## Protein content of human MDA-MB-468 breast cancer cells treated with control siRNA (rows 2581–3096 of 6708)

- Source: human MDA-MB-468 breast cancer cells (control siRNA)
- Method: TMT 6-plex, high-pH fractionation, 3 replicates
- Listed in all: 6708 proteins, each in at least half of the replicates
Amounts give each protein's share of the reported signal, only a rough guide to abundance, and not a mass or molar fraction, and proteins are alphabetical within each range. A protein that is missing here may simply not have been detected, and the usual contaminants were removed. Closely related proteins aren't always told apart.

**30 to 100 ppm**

| Gene name | Name |
| --- | --- |
| AATF | Protein AATF |
| ABCB6 | ATP-binding cassette sub-family B member 6 |
| ABI1 | Abl interactor 1 |
| ABT1 | Activator of basal transcription 1 |
| ABTB2 | Ankyrin repeat and BTB/POZ domain-containing protein 2 |
| ACAD8 | Isobutyryl-CoA dehydrogenase, mitochondrial |
| ACSF3 | Malonate--CoA ligase ACSF3, mitochondrial |
| ACTR10 | Actin-related protein 10 |
| ADD1 | Alpha-adducin |
| ADD3 | Gamma-adducin |
| ADGRE5 | Adhesion G protein-coupled receptor E5 |
| AGPAT5 | 1-acyl-sn-glycerol-3-phosphate acyltransferase epsilon |
| AHR | Aryl hydrocarbon receptor |
| AKAP1 | A-kinase anchor protein 1, mitochondrial |
| AKT1 | RAC-alpha serine/threonine-protein kinase |
| ALDH3A1 | Aldehyde dehydrogenase, dimeric NADP-preferring |
| ALDH6A1 | Methylmalonate-semialdehyde/malonate-semialdehyde dehydrogenase [acylating], mitochondrial |
| ANAPC1 | Anaphase-promoting complex subunit 1 |
| ANKFY1 | Rabankyrin-5 |
| ANKHD1 | Ankyrin repeat and KH domain-containing protein 1 |
| ANKZF1 | tRNA endonuclease ANKZF1 |
| AP1G2 | AP-1 complex subunit gamma-like 2 |
| APOL2 | Apolipoprotein L2 |
| ARHGAP18 | Rho GTPase-activating protein 18 |
| ARHGEF12 | Rho guanine nucleotide exchange factor 12 |
| ARID2 | AT-rich interactive domain-containing protein 2 |
| ARL2 | ADP-ribosylation factor-like protein 2 |
| ARPC1A | Actin-related protein 2/3 complex subunit 1A |
| ASMTL | Probable bifunctional dTTP/UTP pyrophosphatase/methyltransferase protein |
| ASPSCR1 | Tether containing UBX domain for GLUT4 |
| ATAD1 | Outer mitochondrial transmembrane helix translocase |
| ATP2B4 | Plasma membrane calcium-transporting ATPase 4 |
| ATP2C1 | Calcium-transporting ATPase type 2C member 1 |
| ATP5F1D | ATP synthase F(1) complex subunit delta, mitochondrial |
| ATP5F1E | ATP synthase F(1) complex subunit epsilon, mitochondrial |
| ATP5J2-PTCD1 | Protein ATP5J2-PTCD1 |
| ATP5MG | ATP synthase F(0) complex subunit g, mitochondrial |
| ATP6V0A1 | V-type proton ATPase 116 kDa subunit a 1 |
| ATPAF1 | ATP synthase mitochondrial F1 complex assembly factor 1 |
| AUP1 | Lipid droplet-regulating VLDL assembly factor AUP1 |
| BAX | Apoptosis regulator BAX |
| BCKDHB | 2-oxoisovalerate dehydrogenase subunit beta, mitochondrial |
| BCR | Breakpoint cluster region protein |
| BCS1L | Mitochondrial chaperone BCS1 |
| BNIP1 | Vesicle transport protein SEC20 |
| BOD1L1 | Biorientation of chromosomes in cell division protein 1-like 1 |
| BPNT2 | Golgi-resident adenosine 3',5'-bisphosphate 3'-phosphatase |
| BRAT1 | Integrator complex assembly factor BRAT1 |
| BRD2 | Bromodomain-containing protein 2 |
| BST2 | Bone marrow stromal antigen 2 |
| BUB1B | Mitotic checkpoint serine/threonine-protein kinase BUB1 beta |
| C9orf78 | Splicing factor C9orf78 |
| CALB2 | Calretinin |
| CANT1 | Soluble calcium-activated nucleotidase 1 |
| CASKIN2 | Caskin-2 |
| CBFB | Core-binding factor subunit beta |
| CBX4 | E3 SUMO-protein ligase CBX4 |
| CCDC43 | CCDC43 protein |
| CCDC51 | Mitochondrial potassium channel |
| CCDC91 | Coiled-coil domain-containing protein 91 |
| CCNB1 | G2/mitotic-specific cyclin-B1 |
| CCZ1B | Vacuolar fusion protein CCZ1 homolog B |
| CD2BP2 | CD2 antigen cytoplasmic tail-binding protein 2 |
| CD46 | Membrane cofactor protein |
| CD47 | Leukocyte surface antigen CD47 |
| CDC16 | Cell division cycle protein 16 homolog |
| CDC27 | Cell division cycle protein 27 homolog |
| CDCA8 | Borealin |
| CDK4 | Cyclin-dependent kinase 4 |
| CEMIP2 | Cell surface hyaluronidase CEMIP2 |
| CEP170 | Centrosomal protein of 170 kDa |
| CETN2 | Centrin-2 |
| CFAP20 | Cilia- and flagella-associated protein 20 |
| CHCHD2 | Coiled-coil-helix-coiled-coil-helix domain-containing protein 2 |
| CHD2 | Chromodomain-helicase-DNA-binding protein 2 |
| CHD3 | Chromodomain-helicase-DNA-binding protein 3 |
| CHLSN | Protein cholesin |
| CHMP1B | Charged multivesicular body protein 1b |
| CHMP2B | Charged multivesicular body protein 2b |
| CLIP2 | CAP-Gly domain-containing linker protein 2 |
| CNOT10 | CCR4-NOT transcription complex subunit 10 |
| CNOT3 | CCR4-NOT transcription complex subunit 3 |
| CNPY3 | Protein canopy homolog 3 |
| COASY | Bifunctional coenzyme A synthase |
| COG2 | Conserved oligomeric Golgi complex subunit 2 |
| COG4 | Conserved oligomeric Golgi complex subunit 4 |
| COG7 | Conserved oligomeric Golgi complex subunit 7 |
| COIL | Coilin |
| COPS8 | COP9 signalosome complex subunit 8 |
| COQ8B | Atypical kinase COQ8B, mitochondrial |
| COX7A2 | Cytochrome c oxidase subunit 7A2, mitochondrial |
| CPVL | Probable serine carboxypeptidase CPVL |
| CSNK1D | Casein kinase I isoform delta |
| CTSA | Carboxypeptidase |
| CUX1 | Homeobox protein cut-like 1 |
| CYB5A | Cytochrome b5 |
| CYB5B | Cytochrome b5 type B |
| CYP1A1 | Cytochrome P450 1A1 |
| CYP51A1 | Lanosterol 14-alpha demethylase |
| CZIB | CXXC motif containing zinc binding protein |
| DAD1 | Dolichyl-diphosphooligosaccharide--protein glycosyltransferase subunit DAD1 |
| DAGLB | Diacylglycerol lipase-beta |
| DAPK3 | Death-associated protein kinase 3 |
| DCAF1 | DDB1- and CUL4-associated factor 1 |
| DCAF7 | DDB1- and CUL4-associated factor 7 |
| DCTN4 | Dynactin subunit 4 |
| DCTPP1 | dCTP pyrophosphatase 1 |
| DDAH1 | N(G),N(G)-dimethylarginine dimethylaminohydrolase 1 |
| DDI2 | Protein DDI1 homolog 2 |
| DDRGK1 | DDRGK domain-containing protein 1 |
| DDX24 | ATP-dependent RNA helicase DDX24 |
| DDX31 | ATP-dependent DNA helicase DDX31 |
| DDX51 | ATP-dependent RNA helicase DDX51 |
| DDX52 | Probable ATP-dependent RNA helicase DDX52 |
| DFFA | DNA fragmentation factor subunit alpha |
| DHX37 | Probable ATP-dependent RNA helicase DHX37 |
| DHX57 | Putative ATP-dependent RNA helicase DHX57 |
| DIAPH3 | Protein diaphanous homolog 3 |
| DNAJB6 | DnaJ homolog subfamily B member 6 |
| DNAJC19 | Mitochondrial import inner membrane translocase subunit TIM14 |
| DNPH1 | 5-hydroxymethyl-dUMP N-hydrolase |
| DOCK5 | Dedicator of cytokinesis protein 5 |
| DOCK6 | Dedicator of cytokinesis protein 6 |
| DPF2 | Zinc finger protein ubi-d4 |
| DPP9 | Dipeptidyl peptidase 9 |
| DUSP3 | Dual specificity protein phosphatase 3 |
| DYNLRB1 | Dynein light chain roadblock-type 1 |
| DYRK1A | Dual specificity tyrosine-phosphorylation-regulated kinase 1A |
| EARS2 | Nondiscriminating glutamyl-tRNA synthetase EARS2, mitochondrial |
| ECT2 | Protein ECT2 |
| EDC3 | Enhancer of mRNA-decapping protein 3 |
| EHBP1L1 | EH domain-binding protein 1-like protein 1 |
| EHMT2 | Histone-lysine N-methyltransferase EHMT2 |
| EIF1 | Eukaryotic translation initiation factor 1 |
| EIF2B2 | Translation initiation factor eIF2B subunit beta |
| ELAPOR1 | Endosome/lysosome-associated apoptosis and autophagy regulator 1 |
| ELP2 | Elongator complex protein 2 |
| EMC10 | ER membrane protein complex subunit 10 |
| EMC2 | ER membrane protein complex subunit 2 |
| EMC7 | Endoplasmic reticulum membrane protein complex subunit 7 |
| EMG1 | Ribosomal RNA small subunit methyltransferase NEP1 |
| EML3 | Echinoderm microtubule associated protein like 3, isoform CRA_e |
| ERCC2 | General transcription and DNA repair factor IIH helicase subunit XPD |
| ERI1 | 3'-5' exoribonuclease 1 |
| ERI3 | ERI1 exoribonuclease 3 |
| ESF1 | ESF1 homolog |
| ESPL1 | Separin |
| EXOSC7 | Exosome complex component RRP42 |
| EXOSC8 | Exosome complex component RRP43 |
| EXOSC9 | Exosome complex component RRP45 |
| FAM114A2 | Protein FAM114A2 |
| FANCI | Fanconi anemia group I protein |
| FASTKD2 | FAST kinase domain-containing protein 2, mitochondrial |
| FASTKD5 | FAST kinase domain-containing protein 5, mitochondrial |
| FBLIM1 | Filamin-binding LIM protein 1 |
| FBXL12 | F-box/LRR-repeat protein 12 |
| FBXO22 | F-box only protein 22 |
| FBXO7 | F-box only protein 7 |
| FOXK1 | Forkhead box protein K1 |
| GABPA | GA-binding protein alpha chain |
| GAR1 | H/ACA ribonucleoprotein complex subunit 1 |
| GBP2 | Guanylate-binding protein 2 |
| GCLM | Glutamate--cysteine ligase regulatory subunit |
| GCSH | Glycine cleavage system H protein, mitochondrial |
| GGCX | Vitamin K-dependent gamma-carboxylase |
| GINS4 | DNA replication complex GINS protein SLD5 |
| GLMN | Glomulin |
| GM2A | Ganglioside GM2 activator |
| GMIP | GEM-interacting protein |
| GMPPA | Mannose-1-phosphate guanylyltransferase regulatory subunit alpha |
| GMPPB | Mannose-1-phosphate guanylyltransferase catalytic subunit beta |
| GNPNAT1 | Glucosamine 6-phosphate N-acetyltransferase |
| GOLM1 | Golgi membrane protein 1 |
| GPAA1 | GPI-anchor transamidase component GPAA1 |
| GPATCH1 | G patch domain-containing protein 1 |
| GPNMB | Transmembrane glycoprotein NMB |
| GRK2 | Beta-adrenergic receptor kinase 1 |
| GSDMD | Gasdermin domain containing 1, isoform CRA_d |
| GTF2B | Transcription initiation factor IIB |
| GTF3C2 | General transcription factor 3C polypeptide 2 |
| GTF3C3 | General transcription factor 3C polypeptide 3 |
| GTF3C5 | General transcription factor 3C polypeptide 5 |
| HCCS | Holocytochrome c-type synthase |
| HGH1 | Protein HGH1 homolog |
| HID1 | Protein HID1 |
| HLCS | Biotin--protein ligase |
| HPCAL1 | Hippocalcin-like protein 1 |
| HSPA13 | Heat shock 70 kDa protein 13 |
| HTT | Huntingtin |
| IFT27 | Intraflagellar transport protein 27 homolog |
| IKBKG | NF-kappa-B essential modulator |
| INCENP | Inner centromere protein |
| INPP5B | Type II inositol 1,4,5-trisphosphate 5-phosphatase |
| INTS1 | Integrator complex subunit 1 |
| INTS4 | Integrator complex subunit 4 |
| IPO11 | Importin-11 |
| IRAK1 | Interleukin-1 receptor-associated kinase 1 |
| IREB2 | Iron-responsive element-binding protein 2 |
| IRF3 | Interferon regulatory factor 3 |
| ISOC1 | Isochorismatase domain-containing protein 1 |
| IST1 | IST1 homolog |
| ITSN2 | Intersectin-2 |
| KIAA1524 | Protein CIP2A |
| KIF1B | Kinesin-like protein KIF1B |
| KIF1C | Kinesin-like protein KIF1C |
| KIF22 | Kinesin-like protein KIF22 |
| KNOP1 | Lysine-rich nucleolar protein 1 |
| KNTC1 | Kinetochore-associated protein 1 |
| KPNA3 | Importin subunit alpha-4 |
| L7N2F9 | V-SNARE coiled-coil homology domain-containing protein |
| LACTB2 | Endoribonuclease LACTB2 |
| LAMB2 | Laminin subunit beta-2 |
| LARP4 | La-related protein 4 |
| LARS2 | Leucine--tRNA ligase, mitochondrial |
| LEMD3 | Inner nuclear membrane protein Man1 |
| LIMS1 | LIM and senescent cell antigen-like-containing domain protein 1 |
| LIN7C | Protein lin-7 homolog C |
| LNPEP | Leucyl-cystinyl aminopeptidase |
| LRCH4 | Leucine-rich repeat and calponin homology domain-containing protein 4 |
| LRRC8E | Volume-regulated anion channel subunit LRRC8E |
| LRSAM1 | E3 ubiquitin-protein ligase LRSAM1 |
| LY75 | Lymphocyte antigen 75 |
| LYPLAL1 | Lysophospholipase-like protein 1 |
| LZTFL1 | Leucine zipper transcription factor-like protein 1 |
| MAD2L1 | Mitotic spindle assembly checkpoint protein MAD2A |
| MADD | MAP kinase-activating death domain protein |
| MAGEA1 | Melanoma-associated antigen 1 |
| MAGI3 | Membrane-associated guanylate kinase, WW and PDZ domain-containing protein 3 |
| MAIP1 | m-AAA protease-interacting protein 1, mitochondrial |
| MAK16 | Protein MAK16 homolog |
| MAN2A1 | Alpha-mannosidase 2 |
| MAPK14 | Mitogen-activated protein kinase 14 |
| MAPK9 | Mitogen-activated protein kinase 9 |
| MARS2 | Methionine--tRNA ligase, mitochondrial |
| MBD2 | Methyl-CpG-binding domain protein 2 |
| MBOAT7 | Membrane-bound acylglycerophosphatidylinositol O-acyltransferase MBOAT7 |
| MCAT | Malonyl-CoA-acyl carrier protein transacylase, mitochondrial |
| MED12 | Mediator of RNA polymerase II transcription subunit 12 |
| MESD | LRP chaperone MESD |
| METTL13 | eEF1A lysine and N-terminal methyltransferase |
| MFF | Mitochondrial fission factor |
| MOB4 | MOB-like protein phocein |
| MON2 | Protein MON2 homolog |
| MORC3 | MORC family CW-type zinc finger protein 3 |
| MPZL1 | Myelin protein zero-like protein 1 |
| MRM3 | rRNA methyltransferase 3, mitochondrial |
| MRPL13 | Large ribosomal subunit protein uL13m |
| MRPL19 | Large ribosomal subunit protein bL19m |
| MRPL2 | Large ribosomal subunit protein uL2m |
| MRPL22 | 39S ribosomal protein L22, mitochondrial |
| MRPL40 | Large ribosomal subunit protein mL40 |
| MRPL41 | Large ribosomal subunit protein mL41 |
| MRPL43 | Large ribosomal subunit protein mL43 |
| MRPL48 | Large ribosomal subunit protein mL48 |
| MRPL49 | Large ribosomal subunit protein mL49 |
| MRPL50 | Large ribosomal subunit protein mL50 |
| MRPS2 | Small ribosomal subunit protein uS2m |
| MRPS34 | 28S ribosomal protein S34, mitochondrial |
| MRPS35 | Small ribosomal subunit protein mS35 |
| MRPS6 | Small ribosomal subunit protein bS6m |
| MRRF | Ribosome-recycling factor, mitochondrial |
| MSI2 | RNA-binding protein Musashi homolog 2 |
| MTHFS | 5-formyltetrahydrofolate cyclo-ligase |
| MTM1 | Myotubularin |
| MTMR12 | Myotubularin-related protein 12 |
| MYCBP2 | E3 ubiquitin-protein ligase MYCBP2 |
| NAA16 | N-alpha-acetyltransferase 16, NatA auxiliary subunit |
| NACC1 | Nucleus accumbens-associated protein 1 |
| NBAS | NBAS subunit of NRZ tethering complex |
| NCK2 | Cytoplasmic protein NCK2 |
| NCOA5 | Nuclear receptor coactivator 5 |
| NCOA7 | Nuclear receptor coactivator 7 |
| NCSTN | Nicastrin |
| NDRG3 | NDRG family member 3, isoform CRA_c |
| NDUFAB1 | Acyl carrier protein, mitochondrial |
| NDUFAF2 | NADH dehydrogenase [ubiquinone] 1 alpha subcomplex assembly factor 2 |
| NDUFAF4 | NADH dehydrogenase [ubiquinone] 1 alpha subcomplex assembly factor 4 |
| NDUFC2 | NADH dehydrogenase [ubiquinone] 1 subunit C2 |
| NECTIN2 | Nectin-2 |
| NFKB1 | Nuclear factor NF-kappa-B p105 subunit |
| NFU1 | NFU1 iron-sulfur cluster scaffold homolog, mitochondrial |
| NIP7 | 60S ribosome subunit biogenesis protein NIP7 homolog |
| NLE1 | Notchless protein homolog 1 |
| NOA1 | Nitric oxide-associated protein 1 |
| NOB1 | RNA-binding protein NOB1 |
| NOP14 | Nucleolar protein 14 |
| NOP53 | Ribosome biogenesis protein NOP53 |
| NPC2 | Epididymal secretory protein E1 |
| NRBP1 | Nuclear receptor-binding protein |
| NSUN5 | 28S rRNA (cytosine-C(5))-methyltransferase |
| NUDCD2 | NudC domain-containing protein 2 |
| NUDT1 | Oxidized purine nucleoside triphosphate hydrolase |
| NUDT3 | Diphosphoinositol polyphosphate phosphohydrolase 1 |
| NUF2 | Kinetochore protein Nuf2 |
| NUP37 | Nucleoporin Nup37 |
| NUP50 | Nuclear pore complex protein Nup50 |
| OAS1 | 2'-5'-oligoadenylate synthase 1 |
| OGFR | Opioid growth factor receptor |
| OPTN | Optineurin |
| ORC2 | Origin recognition complex subunit 2 |
| ORC3 | Origin recognition complex subunit 3 |
| ORC5 | Origin recognition complex subunit 5 |
| OSBPL3 | Oxysterol-binding protein-related protein 3 |
| OSBPL8 | Oxysterol-binding protein-related protein 8 |
| PACSIN1 | Protein kinase C and casein kinase substrate in neurons protein 1 |
| PARVA | Alpha-parvin |
| PAXX | Protein PAXX |
| PBXIP1 | Pre-B-cell leukemia transcription factor-interacting protein 1 |
| PCID2 | PCI domain-containing protein 2 |
| PCYT2 | Ethanolamine-phosphate cytidylyltransferase |
| PDP1 | [Pyruvate dehydrogenase [acetyl-transferring]]-phosphatase 1, mitochondrial |
| PEF1 | Peflin |
| PEG10 | Retrotransposon-derived protein PEG10 |
| PELP1 | Proline-, glutamic acid- and leucine-rich protein 1 |
| PEX14 | Peroxisomal membrane protein PEX14 |
| PEX19 | Peroxisomal biogenesis factor 19 |
| PFDN4 | Prefoldin subunit 4 |
| PHF5A | PHD finger-like domain-containing protein 5A |
| PHPT1 | 14 kDa phosphohistidine phosphatase |
| PIK3C2A | Phosphatidylinositol 4-phosphate 3-kinase C2 domain-containing subunit alpha |
| PIK3R4 | Phosphoinositide 3-kinase regulatory subunit 4 |
| PIR | Pirin |
| PKP2 | Plakophilin-2 |
| PLEKHA7 | Pleckstrin homology domain-containing family A member 7 |
| PLSCR1 | Phospholipid scramblase 1 |
| PM20D2 | Xaa-Arg dipeptidase |
| POFUT1 | GDP-fucose protein O-fucosyltransferase 1 |
| POLA1 | DNA polymerase |
| POLD2 | DNA polymerase delta subunit 2 |
| POLD3 | DNA polymerase delta subunit 3 |
| POLE3 | DNA polymerase epsilon subunit 3 |
| POLR1E | DNA-directed RNA polymerase I subunit RPA49 |
| POLR2C | DNA-directed RNA polymerase II subunit RPB3 |
| POLR2G | DNA-directed RNA polymerase II subunit RPB7 |
| POLR2H | DNA-directed RNA polymerases I, II, and III subunit RPABC3 |
| POLR3A | DNA-directed RNA polymerase III subunit RPC1 |
| POLRMT | DNA-directed RNA polymerase, mitochondrial |
| POTEF | POTE ankyrin domain family member F |
| POTEJ | POTE ankyrin domain family member J |
| PPFIA1 | Liprin-alpha-1 |
| PPFIBP1 | Liprin-beta-1 |
| PPP1R10 | Serine/threonine-protein phosphatase 1 regulatory subunit 10 |
| PPP1R18 | Phostensin |
| PPP1R21 | Protein phosphatase 1 regulatory subunit 21 |
| PRKCI | Protein kinase C iota type |
| PRKRA | Interferon-inducible double-stranded RNA-dependent protein kinase activator A |
| PROM1 | Prominin-1 |
| PRPS1 | Ribose-phosphate pyrophosphokinase 1 |
| PRPSAP2 | Phosphoribosyl pyrophosphate synthase-associated protein 2 |
| PRUNE1 | Exopolyphosphatase PRUNE1 |
| PSMF1 | Proteasome inhibitor PI31 subunit |
| PTDSS1 | Phosphatidylserine synthase 1 |
| PTGFRN | Prostaglandin F2 receptor negative regulator |
| PTPN12 | Tyrosine-protein phosphatase non-receptor type 12 |
| PUM1 | Pumilio homolog 1 |
| PXDN | Peroxidasin homolog |
| PYM1 | Partner of Y14 and mago |
| QSER1 | Glutamine and serine-rich protein 1 |
| QTRT1 | Queuine tRNA-ribosyltransferase catalytic subunit 1 |
| QTRT2 | Queuine tRNA-ribosyltransferase accessory subunit 2 |
| RAB5B | Ras-related protein Rab-5B |
| RABL3 | Rab-like protein 3 |
| RALB | Ras-related protein Ral-B |
| RAMAC | RNA guanine-N7 methyltransferase activating subunit |
| RANBP3 | Ran-binding protein 3 |
| RAP2B | Ras-related protein Rap-2b |
| RBBP6 | E3 ubiquitin-protein ligase RBBP6 |
| RBM19 | Probable RNA-binding protein 19 |
| RBM3 | RNA-binding protein 3 |
| RBMS1 | RNA-binding motif, single-stranded-interacting protein 1 |
| RDH13 | Retinol dehydrogenase 13 |
| RDH14 | Retinol dehydrogenase 14 |
| REXO4 | RNA exonuclease 4 |
| RIC8A | Chaperone Ric-8A |
| RIDA | 2-iminobutanoate/2-iminopropanoate deaminase |
| RNGTT | mRNA-capping enzyme |
| RPL7L1 | Ribosomal protein uL30-like |
| RRAS2 | Ras-related protein R-Ras2 |
| RTF2 | Replication termination factor 2 |
| RTKN | Rhotekin |
| SAMD4B | Protein Smaug homolog 2 |
| SAR1B | Small COPII coat GTPase SAR1B |
| SBF1 | Myotubularin-related protein 5 |
| SCAF1 | Splicing factor, arginine/serine-rich 19 |
| SCAF11 | Protein SCAF11 |
| SCAF8 | SR-related and CTD-associated factor 8 |
| SCCPDH | Saccharopine dehydrogenase-like oxidoreductase |
| SEC23A | Protein transport protein Sec23A |
| SEC61B | Protein transport protein Sec61 subunit beta |
| SEL1L | Protein sel-1 homolog 1 |
| SEP15 | 15 kDa selenoprotein |
| SEPTIN8 | Septin-8 |
| SIN3B | Paired amphipathic helix protein Sin3b |
| SKIC2 | Superkiller complex protein 2 |
| SLC12A9 | Solute carrier family 12 member 9 |
| SLC39A7 | Zinc transporter SLC39A7 |
| SLMAP | Sarcolemmal membrane-associated protein |
| SMAP2 | Stromal membrane-associated protein 2 |
| SMARCA2 | SWI/SNF-related matrix-associated actin-dependent regulator of chromatin subfamily A member 2 |
| SMARCB1 | SWI/SNF related, matrix associated, actin dependent regulator of chromatin, subfamily b, member 1, isoform CRA_c |
| SMG1 | Serine/threonine-protein kinase SMG1 |
| SMTN | Smoothelin |
| SNAP29 | Synaptosomal-associated protein 29 |
| SNIP1 | Smad nuclear-interacting protein 1 |
| SNRPC | U1 small nuclear ribonucleoprotein C |
| SOAT1 | Sterol O-acyltransferase 1 |
| SPC24 | Kinetochore protein Spc24 |
| SPCS3 | Signal peptidase complex subunit 3 |
| SPECC1L | Cytospin-A |
| SPRYD4 | SPRY domain-containing protein 4 |
| SPTLC2 | Serine palmitoyltransferase 2 |
| SQSTM1 | Sequestosome-1 |
| SRC | Proto-oncogene tyrosine-protein kinase Src |
| SREK1 | Splicing regulatory glutamine/lysine-rich protein 1 |
| SRGAP2 | SLIT-ROBO Rho GTPase-activating protein 2 |
| SSH3 | Protein phosphatase Slingshot homolog 3 |
| SSR3 | Translocon-associated protein subunit gamma |
| STAP2 | Signal-transducing adaptor protein 2 |
| STARD13 | StAR-related lipid transfer protein 13 |
| STAT5A | Signal transducer and activator of transcription 5A |
| STAT6 | Signal transducer and activator of transcription 6 |
| STRBP | Spermatid perinuclear RNA-binding protein |
| STRN4 | Striatin-4 |
| STX4 | Syntaxin-4 |
| SUGP1 | SURP and G-patch domain-containing protein 1 |
| SUOX | Sulfite oxidase, mitochondrial |
| SUSD2 | Sushi domain-containing protein 2 |
| SYNJ1 | Synaptojanin-1 |
| TACC3 | Transforming acidic coiled-coil-containing protein 3 |
| TARBP1 | tRNA (guanosine(18)-2'-O)-methyltransferase TARBP1 |
| TATDN1 | Putative deoxyribonuclease TATDN1 |
| TAX1BP1 | Tax1-binding protein 1 |
| TBC1D2 | TBC1 domain family member 2A |
| TCAF1 | TRPM8 channel-associated factor 1 |
| TCF20 | Transcription factor 20 |
| TH1L | Negative elongation factor C/D |
| THOC7 | THO complex subunit 7 |
| TICAM2 | TIR domain-containing adapter molecule 2 |
| TIMMDC1 | Complex I assembly factor TIMMDC1, mitochondrial |
| TJP3 | Tight junction protein ZO-3 |
| TLE1 | Transducin-like enhancer protein 1 |
| TMA7 | Translation machinery-associated protein 7 |
| TMCO1 | Calcium load-activated calcium channel |
| TMED4 | Transmembrane emp24 domain-containing protein 4 |
| TMED5 | Transmembrane emp24 domain-containing protein 5 |
| TMED9 | Transmembrane emp24 domain-containing protein 9 |
| TMEM126A | Transmembrane protein 126A |
| TMEM165 | Putative divalent cation/proton antiporter TMEM165 |
| TMEM65 | Transmembrane protein 65 |
| TMF1 | TATA element modulatory factor |
| TMSB4X | Thymosin beta-4 |
| TOM1 | Target of Myb1 membrane trafficking protein |
| TOR1AIP2 | Torsin-1A-interacting protein 2 |
| TP53RK | EKC/KEOPS complex subunit TP53RK |
| TRA2A | Transformer-2 protein homolog alpha |
| TRAM1 | Translocating chain-associated membrane protein 1 |
| TRIM26 | Tripartite motif-containing protein 26 |
| TRIM38 | E3 ubiquitin-protein ligase TRIM38 |
| TRIM47 | E3 ubiquitin-protein ligase TRIM47 |
| TRIM56 | E3 ubiquitin-protein ligase TRIM56 |
| TRIP4 | Activating signal cointegrator 1 |
| TRIP6 | Thyroid receptor-interacting protein 6 |
| TRMT112 | Multifunctional methyltransferase subunit TRM112-like protein |
| TRMT2A | tRNA (uracil-5-)-methyltransferase homolog A |
| TRNT1 | CCA tRNA nucleotidyltransferase 1, mitochondrial |
| TSC22D4 | TSC22 domain family protein 4 |
| TUBG1 | Tubulin gamma-1 chain |
| TXLNG | Gamma-taxilin |
| UBA52 | Ubiquitin-ribosomal protein eL40 fusion protein |
| UBAC2 | Ubiquitin-associated domain-containing protein 2 |
| UBAP2 | Ubiquitin-associated protein 2 |
| UBE2H | Ubiquitin-conjugating enzyme E2 H |
| UBE2L6 | Ubiquitin/ISG15-conjugating enzyme E2 L6 |
| UBE2S | Ubiquitin-conjugating enzyme E2 S |
| UBE3C | Ubiquitin-protein ligase E3C |
| UBFD1 | Ubiquitin domain-containing protein UBFD1 |
| UBXN7 | UBX domain-containing protein 7 |
| UFSP2 | Ufm1-specific protease 2 |
| UHRF1 | E3 ubiquitin-protein ligase UHRF1 |
| UNC13D | Protein unc-13 homolog D |
| UNK | RING finger protein unkempt homolog |
| URI1 | Unconventional prefoldin RPB5 interactor 1 |
| USP16 | Ubiquitin carboxyl-terminal hydrolase 16 |
| USP28 | Ubiquitin carboxyl-terminal hydrolase 28 |
| USP4 | Ubiquitin carboxyl-terminal hydrolase 4 |
| VAC14 | Protein VAC14 homolog |
| VAPB | Vesicle-associated membrane protein-associated protein B/C |
| VAV2 | Guanine nucleotide exchange factor VAV2 |
| VCPIP1 | Deubiquitinating protein VCPIP1 |
| VPS18 | Vacuolar protein sorting-associated protein 18 homolog |
| VPS26B | Vacuolar protein sorting-associated protein 26B |
| VPS28 | Vacuolar protein sorting-associated protein 28 homolog |
| VPS33B | Vacuolar protein sorting-associated protein 33B |
| VPS45 | Vacuolar protein sorting-associated protein 45 |
| VPS50 | Syndetin |
| VPS52 | Vacuolar protein sorting-associated protein 52 homolog |
| VPS53 | Vacuolar protein sorting-associated protein 53 homolog |
| VSNL1 | Visinin-like protein 1 |
| WASH2P | WAS protein family homolog 2 |
| WBP2 | WW domain-binding protein 2 |
| WDR11 | WD repeat-containing protein 11 |
| WDR74 | WD repeat-containing protein 74 |
| WDR77 | Methylosome protein WDR77 |
| WDR82 | WD repeat-containing protein 82 |
| WIPF2 | WAS/WASL-interacting protein family member 2 |
| WNK1 | Serine/threonine-protein kinase WNK1 |
| YBX2 | Y-box-binding protein 2 |
| YBX3 | Y-box-binding protein 3 |
| YRDC | Threonylcarbamoyl-AMP synthase |
| YTHDC1 | YTH domain-containing protein 1 |
| YTHDF2 | YTH domain-containing family protein 2 |
| YY1 | Transcriptional repressor protein YY1 |
| ZMAT2 | Zinc finger matrin-type protein 2 |
| ZNF318 | Zinc finger protein 318 |
| ZNF326 | DBIRD complex subunit ZNF326 |
| ZNF451 | E3 SUMO-protein ligase ZNF451 |